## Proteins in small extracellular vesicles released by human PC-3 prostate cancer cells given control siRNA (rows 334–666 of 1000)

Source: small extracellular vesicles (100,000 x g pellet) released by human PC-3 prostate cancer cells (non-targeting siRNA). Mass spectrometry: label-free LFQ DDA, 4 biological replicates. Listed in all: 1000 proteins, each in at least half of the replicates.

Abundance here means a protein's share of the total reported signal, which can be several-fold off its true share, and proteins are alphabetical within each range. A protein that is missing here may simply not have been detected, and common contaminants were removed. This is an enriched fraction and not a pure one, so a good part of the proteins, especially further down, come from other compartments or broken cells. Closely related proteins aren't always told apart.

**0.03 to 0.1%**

| Gene name | Accession | Protein name |
| --- | --- | --- |
| ACTR3 | P61158 | Actin-related protein 3 |
| ADAM17 | P78536 | Disintegrin and metalloproteinase domain-containing protein 17 |
| ALCAM | Q13740 | CD166 antigen |
| ANO1 | Q5XXA6 | Anoctamin-1 |
| AP2M1 | Q96CW1 | AP-2 complex subunit mu |
| ARRDC1 | Q8N5I2 | Arrestin domain-containing protein 1 |
| BAIAP2 | Q9UQB8 | BAR/IMD domain-containing adapter protein 2 |
| CAPN5 | O15484 | Calpain-5 |
| CAPZB | B1AK87 | F-actin-capping protein subunit beta |
| CCT7 | Q99832 | T-complex protein 1 subunit eta |
| CDC42BPA | Q5VT25 | Serine/threonine-protein kinase MRCK alpha |
| CFL2 | Q9Y281 | Cofilin-2 |
| CORO1C | Q9ULV4 | Coronin-1C |
| DCBLD2 | Q96PD2 | Discoidin, CUB and LCCL domain-containing protein 2 |
| DOCK10 | Q96BY6 | Dedicator of cytokinesis protein 10 |
| EFNB1 | P98172 | Ephrin-B1 |
| EPB41L1 | Q9H4G0 | Band 4.1-like protein 1 |
| EPB41L3 | Q9Y2J2 | Band 4.1-like protein 3 |
| EPHB3 | P54753 | Ephrin type-B receptor 3 |
| EPRS1 | P07814 | Bifunctional glutamate/proline--tRNA ligase |
| FAM171A2 | A8MVW0 | Protein FAM171A2 |
| FAM234A | Q9H0X4 | Protein FAM234A |
| FHL1 | Q13642 | Four and a half LIM domains protein 1 |
| GLIPR2 | Q9H4G4 | Golgi-associated plant pathogenesis-related protein 1 |
| GNG5 | P63218 | Guanine nucleotide-binding protein G(I)/G(S)/G(O) subunit gamma-5 |
| H3C15/H3-4/H3-3A/… | Q71DI3 | Histone H3.2 |
| HLA-C | P10321 | HLA class I histocompatibility antigen, C alpha chain |
| HNRNPA2B1 | P22626 | Heterogeneous nuclear ribonucleoproteins A2/B1 |
| IPO5 | O00410 | Importin-5 |
| ITGB5 | P18084 | Integrin beta-5 |
| KIF5B | P33176 | Kinesin-1 heavy chain |
| LIN7C | Q9NUP9 | Protein lin-7 homolog C |
| PACSIN3 | Q9UKS6 | Protein kinase C and casein kinase substrate in neurons protein 3 |
| PALS2 | Q9NZW5 | Protein PALS2 |
| PDIA3 | P30101 | Protein disulfide-isomerase A3 |
| PFKP | Q01813 | ATP-dependent 6-phosphofructokinase, platelet type |
| PGM1 | P36871 | Phosphoglucomutase-1 |
| PLSCR1 | O15162 | Phospholipid scramblase 1 |
| PLXNA1 | Q9UIW2 | Plexin-A1 |
| PPP1CA | P62136 | Serine/threonine-protein phosphatase PP1-alpha catalytic subunit |
| PSMA6 | P60900 | Proteasome subunit alpha type-6 |
| PSMA7/PSMA8 | O14818 | Proteasome subunit alpha type-7 |
| PTTG1IP | P53801 | Pituitary tumor-transforming gene 1 protein-interacting protein |
| PYGL | P06737 | Glycogen phosphorylase, liver form |
| RAB14 | P61106 | Ras-related protein Rab-14 |
| RAB22A | Q9UL26 | Ras-related protein Rab-22A |
| RAC2 | P15153 | Ras-related C3 botulinum toxin substrate 2 |
| RACGAP1 | Q9H0H5 | Rac GTPase-activating protein 1 |
| RAI14 | Q9P0K7 | Ankycorbin |
| RAP1A | P62834 | Ras-related protein Rap-1A |
| RHEB | Q15382 | GTP-binding protein Rheb |
| RNH1 | P13489 | Ribonuclease inhibitor |
| RPL13 | P26373 | Large ribosomal subunit protein eL13 |
| RPL6 | Q02878 | Large ribosomal subunit protein eL6 |
| RPL7 | P18124 | Large ribosomal subunit protein uL30 |
| RPL7A | P62424 | Large ribosomal subunit protein eL8 |
| S100A11 | P31949 | Protein S100-A11 |
| SCAMP3 | O14828 | Secretory carrier-associated membrane protein 3 |
| SCARB1 | Q8WTV0 | Scavenger receptor class B member 1 |
| SLC19A1 | P41440 | Reduced folate transporter |
| SLC5A3 | P53794 | Sodium/myo-inositol cotransporter |
| SLC6A6 | P31641 | Sodium- and chloride-dependent taurine transporter |
| SNTB2 | Q13425 | Beta-2-syntrophin |
| SPTAN1 | Q13813 | Spectrin alpha chain, non-erythrocytic 1 |
| STX7 | O15400 | Syntaxin-7 |
| STXBP2 | Q15833 | Syntaxin-binding protein 2 |
| SULF2 | Q8IWU5 | Extracellular sulfatase Sulf-2 |
| TSPAN15 | O95858 | Tetraspanin-15 |
| TXNL1 | O43396 | Thioredoxin-like protein 1 |
| UBE2M | P61081 | NEDD8-conjugating enzyme Ubc12 |
| UBTD1 | Q9HAC8 | Ubiquitin domain-containing protein 1 |
| VAT1 | Q99536 | Synaptic vesicle membrane protein VAT-1 homolog |

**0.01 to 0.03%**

| Gene | Accession | Protein name |
| --- | --- | --- |
| AARS1 | P49588 | Alanine--tRNA ligase, cytoplasmic |
| ABI1 | Q8IZP0 | Abl interactor 1 |
| ABI2 | Q9NYB9 | Abl interactor 2 |
| ACOT7 | O00154 | Cytosolic acyl coenzyme A thioester hydrolase |
| ACTR2 | P61160 | Actin-related protein 2 |
| ACVR1 | Q04771 | Activin receptor type-1 |
| ADAM15 | Q13444 | Disintegrin and metalloproteinase domain-containing protein 15 |
| ADK | P55263 | Adenosine kinase |
| AHSA1 | O95433 | Activator of 90 kDa heat shock protein ATPase homolog 1 |
| ALDOC | P09972 | Fructose-bisphosphate aldolase C |
| ANO6 | Q4KMQ2 | Anoctamin-6 |
| ANTXR2 | J3KPY9 | Anthrax toxin receptor |
| APEH | P13798 | Acylamino-acid-releasing enzyme |
| ARL8B | Q9NVJ2 | ADP-ribosylation factor-like protein 8B |
| ARPC2 | O15144 | Actin-related protein 2/3 complex subunit 2 |
| ARPC3 | O15145 | Actin-related protein 2/3 complex subunit 3 |
| ATP2B3 | Q16720 | Plasma membrane calcium-transporting ATPase 3 |
| BAIAP2L1 | Q9UHR4 | BAR/IMD domain-containing adapter protein 2-like 1 |
| BROX | Q5VW32 | BRO1 domain-containing protein BROX |
| CAD | P27708 | Multifunctional protein CAD |
| CALR | P27797 | Calreticulin |
| CAMK2G | Q13555 | Calcium/calmodulin-dependent protein kinase type II subunit gamma |
| CAND1 | Q86VP6 | Cullin-associated NEDD8-dissociated protein 1 |
| CAPG | P40121 | Macrophage-capping protein |
| CAPN1 | P07384 | Calpain-1 catalytic subunit |
| CAPNS1 | P04632 | Calpain small subunit 1 |
| CAPZA1 | P52907 | F-actin-capping protein subunit alpha-1 |
| CBR1 | P16152 | Carbonyl reductase [NADPH] 1 |
| CCNY | Q8ND76 | Cyclin-Y |
| CD276 | Q5ZPR3 | CD276 antigen |
| CD46 | P15529 | Membrane cofactor protein |
| CHORDC1 | Q9UHD1 | Cysteine and histidine-rich domain-containing protein 1 |
| CLDN1 | O95832 | Claudin-1 |
| CLDND1 | D6RC11 | Claudin domain-containing protein 1 |
| CMPK1 | P30085 | UMP-CMP kinase |
| CNN2 | Q99439 | Calponin-2 |
| COPA | P53621 | Coatomer subunit alpha |
| COPB1 | P53618 | Coatomer subunit beta |
| CORO1B | Q9BR76 | Coronin-1B |
| CPNE8 | Q86YQ8 | Copine-8 |
| CRABP2 | P29373 | Cellular retinoic acid-binding protein 2 |
| CRIP2 | P52943 | Cysteine-rich protein 2 |
| CSNK1G3 | Q9Y6M4 | Casein kinase I isoform gamma-3 |
| CSRP1 | P21291 | Cysteine and glycine-rich protein 1 |
| CSTB | P04080 | Cystatin-B |
| CTTN | Q14247 | Src substrate cortactin |
| DBN1 | Q16643 | Drebrin |
| DDAH1 | O94760 | N(G),N(G)-dimethylarginine dimethylaminohydrolase 1 |
| DDAH2 | O95865 | Putative hydrolase DDAH2 |
| DDB1 | Q16531 | DNA damage-binding protein 1 |
| DDX3X/DDX3Y | O00571 | ATP-dependent RNA helicase DDX3X |
| DDX5 | P17844 | Probable ATP-dependent RNA helicase DDX5 |
| DKK1 | O94907 | Dickkopf-related protein 1 |
| DLG3 | Q92796 | Disks large homolog 3 |
| DNAJA1 | P31689 | DnaJ homolog subfamily A member 1 |
| DNAJA2 | O60884 | DnaJ homolog subfamily A member 2 |
| DNM2 | P50570 | Dynamin-2 |
| DPP3 | Q9NY33 | Dipeptidyl peptidase 3 |
| DPYSL2 | Q16555 | Dihydropyrimidinase-related protein 2 |
| EEPD1 | Q7L9B9 | Endonuclease/exonuclease/phosphatase family domain-containing protein 1 |
| EFR3A | Q14156 | Protein EFR3 homolog A |
| EHBP1L1 | Q8N3D4 | EH domain-binding protein 1-like protein 1 |
| EIF2S3/EIF2S3B | P41091 | Eukaryotic translation initiation factor 2 subunit 3 |
| EIF3I | Q13347 | Eukaryotic translation initiation factor 3 subunit I |
| EIF4H | Q15056 | Eukaryotic translation initiation factor 4H |
| ENPP1 | P22413 | Ectonucleotide pyrophosphatase/phosphodiesterase family member 1 |
| EPN1 | Q9Y6I3 | Epsin-1 |
| ERBIN | Q96RT1 | Erbin |
| ESD | P10768 | S-formylglutathione hydrolase |
| F2R | P25116 | Proteinase-activated receptor 1 |
| FAM171A1 | Q5VUB5 | Protein FAM171A1 |
| FDPS | P14324 | Farnesyl pyrophosphate synthase |
| FKBP4 | Q02790 | Peptidyl-prolyl cis-trans isomerase FKBP4 |
| FLVCR1 | Q9Y5Y0 | Choline/ethanolamine transporter FLVCR1 |
| FMNL2 | Q96PY5 | Formin-like protein 2 |
| FRMD6 | Q96NE9 | FERM domain-containing protein 6 |
| GART | P22102 | Trifunctional purine biosynthetic protein adenosine-3 |
| GDF15 | Q99988 | Growth/differentiation factor 15 |
| GDI1 | P31150 | Rab GDP dissociation inhibitor alpha |
| GFPT1 | Q06210 | Glutamine--fructose-6-phosphate aminotransferase [isomerizing] 1 |
| GNG2 | P59768 | Guanine nucleotide-binding protein G(I)/G(S)/G(O) subunit gamma-2 |
| GPRC5B | Q9NZH0 | G-protein coupled receptor family C group 5 member B |
| GPRIN1 | Q7Z2K8 | G protein-regulated inducer of neurite outgrowth 1 |
| GRB2 | P62993 | Growth factor receptor-bound protein 2 |
| GRPR | P30550 | Gastrin-releasing peptide receptor |
| GSN | P06396 | Gelsolin |
| H1-2 | P16403 | Histone H1.2 |
| HINT1 | P49773 | Adenosine 5'-monophosphoramidase HINT1 |
| HPCAL1 | P37235 | Hippocalcin-like protein 1 |
| HSPA4 | P34932 | Heat shock 70 kDa protein 4 |
| HSPA5 | P11021 | Endoplasmic reticulum chaperone BiP |
| IFITM3 | Q01628 | Interferon-induced transmembrane protein 3 |
| IPO7 | O95373 | Importin-7 |
| IST1 | P53990 | IST1 homolog |
| ITCH | Q96J02 | E3 ubiquitin-protein ligase Itchy homolog |
| ITGB3 | P05106 | Integrin beta-3 |
| JAK1 | P23458 | Tyrosine-protein kinase JAK1 |
| KHSRP | Q92945 | Far upstream element-binding protein 2 |
| KIF4A | O95239 | Chromosome-associated kinesin KIF4A |
| KIRREL1 | Q96J84 | Kin of IRRE-like protein 1 |
| KPNA2 | P52292 | Importin subunit alpha-1 |
| LCP1 | P13796 | Plastin-2 |
| LGALS3 | P17931 | Galectin-3 |
| LHFPL2 | Q6ZUX7 | LHFPL tetraspan subfamily member 2 protein |
| LLGL2 | Q6P1M3 | LLGL scribble cell polarity complex component 2 |
| LMNA | P02545 | Prelamin-A/C |
| LMO7 | Q8WWI1 | LIM domain only protein 7 |
| LPAR2 | Q9HBW0 | Lysophosphatidic acid receptor 2 |
| LYN | P07948 | Tyrosine-protein kinase Lyn |
| MACF1 | Q9UPN3 | Microtubule-actin cross-linking factor 1, isoforms 1/2/3/4/5 |
| MARK2 | Q7KZI7 | Serine/threonine-protein kinase MARK2 |
| MEAK7 | Q6P9B6 | MTOR-associated protein MEAK7 |
| MIF | P14174 | Macrophage migration inhibitory factor |
| MINK1 | Q8N4C8 | Misshapen-like kinase 1 |
| MOB1A/MOB1B | Q9H8S9 | MOB kinase activator 1A |
| MTPN | P58546 | Myotrophin |
| MVB12A | Q96EY5 | Multivesicular body subunit 12A |
| MYADM | Q96S97 | Myeloid-associated differentiation marker |
| MYO1E | Q12965 | Unconventional myosin-Ie |
| NAMPT | P43490 | Nicotinamide phosphoribosyltransferase |
| NAP1L1 | P55209 | Nucleosome assembly protein 1-like 1 |
| NCL | P19338 | Nucleolin |
| NECTIN2 | Q92692 | Nectin-2 |
| NF1 | P21359 | Neurofibromin |
| NHS | Q6T4R5 | Actin remodeling regulator NHS |
| NPC1 | O15118 | NPC intracellular cholesterol transporter 1 |
| NQO1 | P15559 | NAD(P)H dehydrogenase [quinone] 1 |
| NUDC | Q9Y266 | Nuclear migration protein nudC |
| OCLN | Q16625 | Occludin |
| OLA1 | Q9NTK5 | Obg-like ATPase 1 |
| OTUB1 | Q96FW1 | Ubiquitin thioesterase OTUB1 |
| PACSIN2 | Q9UNF0 | Protein kinase C and casein kinase substrate in neurons protein 2 |
| PAK2 | Q13177 | Serine/threonine-protein kinase PAK 2 |
| PALS1 | Q8N3R9 | Protein PALS1 |
| PARD3 | Q8TEW0 | Partitioning defective 3 homolog |
| PARK7 | Q99497 | Parkinson disease protein 7 |
| PARP1 | P09874 | Poly [ADP-ribose] polymerase 1 |
| PATJ | Q8NI35 | InaD-like protein |
| PCBP2 | Q15366 | Poly(rC)-binding protein 2 |
| PDCD6 | O75340 | Programmed cell death protein 6 |
| PFN2 | P35080 | Profilin-2 |
| PHGDH | O43175 | D-3-phosphoglycerate dehydrogenase |
| PHLDA2 | Q53GA4 | Pleckstrin homology-like domain family A member 2 |
| PI4KA | P42356 | Phosphatidylinositol 4-kinase alpha |
| PITPNB | P48739 | Phosphatidylinositol transfer protein beta isoform |
| PLPP3 | O14495 | Phospholipid phosphatase 3 |
| PPP1CB | P62140 | Serine/threonine-protein phosphatase PP1-beta catalytic subunit |
| PPP3CA | Q08209 | Protein phosphatase 3 catalytic subunit alpha |
| PRDX5 | P30044 | Peroxiredoxin-5, mitochondrial |
| PRKAA1 | Q13131 | 5'-AMP-activated protein kinase catalytic subunit alpha-1 |
| PRKAR2A | P13861 | cAMP-dependent protein kinase type II-alpha regulatory subunit |
| PRKCD | Q05655 | Protein kinase C delta type |
| PRMT1 | Q99873 | Protein arginine N-methyltransferase 1 |
| PSMA1 | P25786 | Proteasome subunit alpha type-1 |
| PSMA2 | P25787 | Proteasome subunit alpha type-2 |
| PSMA5 | P28066 | Proteasome subunit alpha type-5 |
| PSMB5 | P28074 | Proteasome subunit beta type-5 |
| PSMB6 | P28072 | Proteasome subunit beta type-6 |
| PSMC2 | P35998 | 26S proteasome regulatory subunit 7 |
| PSMC3 | P17980 | 26S proteasome regulatory subunit 6A |
| PSMC6 | P62333 | 26S proteasome regulatory subunit 10B |
| PSMD9 | O00233 | 26S proteasome non-ATPase regulatory subunit 9 |
| PSME1 | Q06323 | Proteasome activator complex subunit 1 |
| PSME2 | Q9UL46 | Proteasome activator complex subunit 2 |
| PTGES3 | Q15185 | Prostaglandin E synthase 3 |
| PTP4A2 | Q12974 | Protein tyrosine phosphatase type IVA 2 |
| PTPRA | P18433 | Receptor-type tyrosine-protein phosphatase alpha |
| PTPRF | P10586 | Receptor-type tyrosine-protein phosphatase F |
| PTX3 | P26022 | Pentraxin-related protein PTX3 |
| PVR | P15151 | Poliovirus receptor |
| PXN | P49023 | Paxillin |
| RAB21 | Q9UL25 | Ras-related protein Rab-21 |
| RAB23 | Q9ULC3 | Ras-related protein Rab-23 |
| RAB2A | P61019 | Ras-related protein Rab-2A |
| RAB5A | P20339 | Ras-related protein Rab-5A |
| RANBP1 | P43487 | Ran-specific GTPase-activating protein |
| RAP2C | Q9Y3L5 | Ras-related protein Rap-2c |
| RFTN1 | Q14699 | Raftlin |
| RGS19 | P49795 | Regulator of G-protein signaling 19 |
| RHOF | Q9HBH0 | Rho-related GTP-binding protein RhoF |
| ROCK1 | Q13464 | Rho-associated protein kinase 1 |
| ROCK2 | O75116 | Rho-associated protein kinase 2 |
| RPL13A/RPL13AP3 | P40429 | Large ribosomal subunit protein uL13 |
| RPL14 | P50914 | Large ribosomal subunit protein eL14 |
| RPL15 | P61313 | Large ribosomal subunit protein eL15 |
| RPL17 | P18621 | Large ribosomal subunit protein uL22 |
| RPL18 | Q07020 | Large ribosomal subunit protein eL18 |
| RPL21 | P46778 | Large ribosomal subunit protein eL21 |
| RPL3 | P39023 | Large ribosomal subunit protein uL3 |
| RPLP0/RPLP0P6 | P05388 | Large ribosomal subunit protein uL10 |
| RPS11 | P62280 | Small ribosomal subunit protein uS17 |
| RPS14 | P62263 | Small ribosomal subunit protein uS11 |
| RPS16 | P62249 | Small ribosomal subunit protein uS9 |
| RPS2 | P15880 | Small ribosomal subunit protein uS5 |
| RPS3 | P23396 | Small ribosomal subunit protein uS3 |
| RPS3A | P61247 | Small ribosomal subunit protein eS1 |
| RPS4X | P62701 | Small ribosomal subunit protein eS4, X isoform |
| RPS6KA1 | Q15418 | Ribosomal protein S6 kinase alpha-1 |
| RPS9 | P46781 | Small ribosomal subunit protein uS4 |
| RTN4 | Q9NQC3 | Reticulon-4 |
| S100A2 | P29034 | Protein S100-A2 |
| SARS1 | P49591 | Serine--tRNA ligase, cytoplasmic |
| SCARB2 | Q14108 | Lysosome membrane protein 2 |
| SEC23A | Q15436 | Protein transport protein Sec23A |
| SEPTIN11 | Q9NVA2 | Septin-11 |
| SEPTIN2 | Q15019 | Septin-2 |
| SERPINB5 | P36952 | Serpin B5 |
| SH3BP4 | Q9P0V3 | SH3 domain-binding protein 4 |
| SLC20A1 | Q8WUM9 | Sodium-dependent phosphate transporter 1 |
| SLC30A1 | Q9Y6M5 | Proton-coupled zinc antiporter SLC30A1 |
| SLC39A6 | Q13433 | Zinc transporter ZIP6 |
| SLC5A6 | Q9Y289 | Sodium-dependent multivitamin transporter |
| SLCO4A1 | Q96BD0 | Solute carrier organic anion transporter family member 4A1 |
| SMPDL3B | Q92485 | Acid sphingomyelinase-like phosphodiesterase 3b |
| SNTB1 | Q13884 | Beta-1-syntrophin |
| SNX27 | Q96L92 | Sorting nexin-27 |
| SPAG1 | Q07617 | Sperm-associated antigen 1 |
| SPRED2 | Q7Z698 | Sprouty-related, EVH1 domain-containing protein 2 |
| SPTBN1 | Q01082 | Spectrin beta chain, non-erythrocytic 1 |
| SRGAP2 | O75044 | SLIT-ROBO Rho GTPase-activating protein 2 |
| STK10 | O94804 | Serine/threonine-protein kinase 10 |
| STK24 | Q9Y6E0 | Serine/threonine-protein kinase 24 |
| SUSD2 | Q9UGT4 | Sushi domain-containing protein 2 |
| TALDO1 | P37837 | Transaldolase |
| TAOK1 | Q7L7X3 | Serine/threonine-protein kinase TAO1 |
| TARS1 | P26639 | Threonine--tRNA ligase 1, cytoplasmic |
| TENM4 | Q6N022 | Teneurin-4 |
| TJP1 | Q07157 | Tight junction protein 1 |
| TMC7 | Q7Z402 | Transmembrane channel-like protein 7 |
| TMEM30A | Q9NV96 | Cell cycle control protein 50A |
| TNFAIP2 | Q03169 | Tumor necrosis factor alpha-induced protein 2 |
| TNPO1 | Q92973 | Transportin-1 |
| TNS3 | Q68CZ2 | Tensin-3 |
| TOMM34 | Q15785 | Mitochondrial import receptor subunit TOM34 |
| TPM4 | K7ENT6 | Tropomyosin 4 |
| TPT1 | P13693 | Translationally-controlled tumor protein |
| TSPAN4 | O14817 | Tetraspanin-4 |
| TSPAN9 | O75954 | Tetraspanin-9 |
| TTYH2 | Q9BSA4 | Protein tweety homolog 2 |
| TTYH3 | Q9C0H2 | Protein tweety homolog 3 |
| TWF1 | Q12792 | Twinfilin-1 |
| TWF2 | Q6IBS0 | Twinfilin-2 |
| TXN | P10599 | Thioredoxin |
| TXNDC17 | Q9BRA2 | Thioredoxin domain-containing protein 17 |
| TYK2 | P29597 | Non-receptor tyrosine-protein kinase TYK2 |
| UBA6 | A0AVT1 | Ubiquitin-like modifier-activating enzyme 6 |
| UBTD2 | Q8WUN7 | Ubiquitin domain-containing protein 2 |
| UGDH | O60701 | UDP-glucose 6-dehydrogenase |
| USP5 | P45974 | Ubiquitin carboxyl-terminal hydrolase 5 |
| VAMP3 | Q15836 | Vesicle-associated membrane protein 3 |
| VAMP7 | P51809 | Vesicle-associated membrane protein 7 |
| VAMP8 | Q9BV40 | Vesicle-associated membrane protein 8 |
| VASP | P50552 | Vasodilator-stimulated phosphoprotein |
| VIM | P08670 | Vimentin |
| VPS37B | Q9H9H4 | Vacuolar protein sorting-associated protein 37B |
| VPS4B | O75351 | Vacuolar protein sorting-associated protein 4B |
| VTA1 | Q9NP79 | Vacuolar protein sorting-associated protein VTA1 homolog |
| WASF2 | Q9Y6W5 | Actin-binding protein WASF2 |
| YBX1 | P67809 | Y-box-binding protein 1 |
| YKT6 | O15498 | Synaptobrevin homolog YKT6 |
| ZDHHC20 | Q5W0Z9 | Palmitoyltransferase ZDHHC20 |